# N-Lactoylphenylalanine

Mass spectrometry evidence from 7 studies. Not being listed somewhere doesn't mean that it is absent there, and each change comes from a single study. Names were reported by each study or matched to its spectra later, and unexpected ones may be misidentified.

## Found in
  blood plasma (Homo sapiens): 2 studies
  skeletal muscle (Bos taurus): 1 study
  IMR-90 cells (Homo sapiens): 1 study
  urine (Homo sapiens): 1 study
  stomach contents (Mus musculus): 1 study
  proximal small intestine contents (Mus musculus): 1 study
  mid small intestine contents (Mus musculus): 1 study
  distal small intestine contents (Mus musculus): 1 study
  blood plasma (Rattus norvegicus): 1 study

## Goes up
  luminal contents of the cecum of C57BL/6 mice | amoxicillin vs vehicle | 3.4x (n=6)

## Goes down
  luminal contents of the distal small intestine of C57BL/6 mice | amoxicillin vs vehicle | 3.8x (n=6)
  luminal contents of the mid small intestine of C57BL/6 mice | amoxicillin vs vehicle | 2.3x (n=6)